== Polar metabolites in human A549 lung cancer cells carrying an inducible NRF2 shRNA and a luciferase control construct, without doxycycline ==

A549 is a human non-small cell lung cancer line in which the stress-responsive transcription factor NRF2 is constitutively active, because its negative regulator KEAP1 is mutated. These cells carry a doxycycline-inducible shRNA against NRF2 and a luciferase construct in place of a rescue gene, and were grown without doxycycline, so NRF2 is intact. Water-soluble metabolites were extracted from cell pellets and profiled by HILIC mass spectrometry in both ion polarities.

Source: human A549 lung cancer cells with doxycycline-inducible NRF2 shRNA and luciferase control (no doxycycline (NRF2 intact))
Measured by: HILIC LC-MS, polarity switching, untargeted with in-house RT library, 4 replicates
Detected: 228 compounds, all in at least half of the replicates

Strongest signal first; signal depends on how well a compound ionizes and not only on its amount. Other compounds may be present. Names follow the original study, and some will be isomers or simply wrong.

Phosphocholine
Choline
Carnitine
Arginine
Glutamine
Creatine
cis-4-Hydroxyproline
Proline
Nicotinamide
Glutamic acid or N-Acetylserine
Valine
Betaine or 5-Aminopentanoic acid
Pyroglutamic acid
Glutathione
Succinic acid or 4-Hydroxy-2-oxobutanoic acid
N1-Methylnicotinamide
CAR 3:0
Histidine
Adenosine or Deoxyguanosine
Leucine
Isoleucine
Acisoga
CAR 2:0
Acetylcholine
Alanine or Sarcosine
5'-Methylthioadenosine
CAR 4:0;Me
N8-Acetylspermidine
Glycerophosphocholine
Asparagine or Ureidopropionic acid
Pantothenic acid
Lysine
Adenine
Taurine
GABA or Dimethylglycine
Phenylalanine
CAR 4:0
Dimethylarginine
Dimethylxanthine
Sorbitol or Mannitol
Hexose
N-Methylhistidine
Aspartic acid
Ala-Val or N2-Acetyllysine or Leucyl-glycine or N2-Acetyllysine
N6,N6,N6-Trimethyllysine
Putrescine
S-Adenosylmethionine
UDP-N-acetylglucosamine
Propionic acid or Lactaldehyde
Phenylacetylglycine
Xanthine
Threonine or Homoserine
3-Methyl-2-oxovaleric acid
Methionine
Pyruvic acid
Dopamine
Tryptophan
2-Hydroxy-3-methylbutyric acid
Urea
4-Guanidinobutanoic acid
Serine
FMN
Glu-Gln
Allantoin
N-Acetylhistidine
DOPA
N6-Methyllysine
Homoarginine
Glycine
4-Hydroxybenzoic acid or Dihydroxybenzaldehyde
Arg-Leu
Pyridoxal
Crotonic acid
Methylsuccinic acid
Glycolic acid
N-Acetylputrescine
Phosphonoacetaldehyde
2-Hydroxybutyric acid or 3-Hydroxyisobutyric acid
Citrulline
N-Carboxyethyl-gamma-aminobutyric acid
Biotin
N6,N6-Dimethyllysine
Citramalic acid
N-Acetylmethionine
Uracil
N-Methylphenylalanine
S-Adenosylhomocysteine
4-Acetamidobutanoic acid
NAD+
Guanidinosuccinic acid
Cytidine
Dihydrouracil
Methionine sulfoxide
Argininosuccinic acid
Lys-Leu
Sucrose or Maltose
Acrylic acid or Pyruvaldehyde
Ala-Leu
Tyrosine
Phosphatidylcholine
Guanidoacetic acid
Azelaic acid
Erythrose
Pipecolic acid
Imidazole
3-Methylpyruvic acid
N-Methylglutamic acid
Trimethylamine N-oxide
Glu-Lys
N-Acetylneuraminic acid
N-Acetylleucine
Prolylglycine
N-Acetylaspartic acid
Methylimidazoleacetic acid
Fructose 6-phosphate
Urocanic acid
Xanthosine
Glu-Glu
Glycyl-Valine
LPC 18:1
Glyceraldehyde 3-phosphate or Dihydroxyacetone phosphate
Asp-Lys
Adipic acid or 2-Methylglutaric acid
Pro-hydroxyPro
Uridine
Hippuric acid
Thiamine
2-Phosphoglyceric acid or 3-Phosphoglyceric acid
Phenyl sulfate
Methyl phosphate
Kynurenic acid
Citraconic acid
Orotidine
Fucose 1-phosphate
Sapropterin
Arginyl-proline
Sphingosine
Ala-His
Asp-Leu or gamma-Glutamylvaline
N-Acetylglucosamine 6-phosphate
Arabitol
N5-Acetylornithine or N5-Ethylglutamine
Thymidine
1-Methylxanthine
1-Methyladenosine
Indole
Glucose 6-phosphate
Phenol
CAR 6:0
Leu-Gln
Phosphoenolpyruvic acid
Cystathionine
Arg-Glu
AMP
Dimethyluric acid
Ribose
Cortol
Ornithine
Isovalerylglycine
Phosphatidylinositol
N-Acetylglutamine
Ala-Pro
3-Hydroxyanthranilic acid
Inosine
N-Acetyltaurine
Aspartylglucosamine
CDP-ethanolamine
Gly-Lys
Glu-Cys
o-Cresol sulfate or p-Cresol sulfate
Ribose 5-phosphate
O-Acetylhomoserine
Pseudouridine
N-Acetyltryptophan
N-Acetylarginine
Quinic acid
UMP
Phosphoethanolamine
Leu-His
4-Imidazolone-5-propionic acid or Imidazolelactic acid
IMP
Homocitrulline
Cinnamoylglycine or Indole-3-lactic acid
Lys-Lys
Creatinine
1-Pyrroline-5-carboxylic acid
Octadecanedioic acid
Orotic acid
N-Acetylglutamic acid
gamma-Glutamylhistidine
CDP-choline
Fructose 1,6-bisphosphate
Glucosamine 6-phosphate
Ser-Val
Hexanoic acid or Isocaproic acid
Nicotinamide riboside; found in 3 of 4
Glycocholic acid
CAR 14:1
2-Hydroxypalmitic acid
Ala-Ala
Cystine
Deoxyuridine
Cortisol
Lys-Gln
Glycerol 3-phosphate
Asp-Glu
1-Methylguanosine
GDP-mannose
Kynurenine
Cysteic acid
gamma-Glutamylalanine
4a-Carbinolamine tetrahydrobiopterin
Glu-Thr
LPC 18:2; found in 3 of 4
GDP-fucose
Glyceric acid
Glu-Leu
Galactaric acid
UDP-glucose or UDP-galactose
Sedoheptulose 7-phosphate
Glu-Gly; found in 3 of 4
Sedoheptulose
gamma-Glutamylmethionine
NADP+; found in 3 of 4
Ser-Gln
Taurodeoxycholic acid or Taurochenodeoxycholic acid
2-Hydroxymyristic acid
CMP

Choline and phosphocholine lead the list, followed by carnitine, amino acids, creatine and glutathione, which fits actively growing cells that make membranes and hold a large glutathione pool. Some identifications, such as bile acids, cortisol and dietary methylxanthines, more likely come from the serum in the medium than from the cells' own metabolism.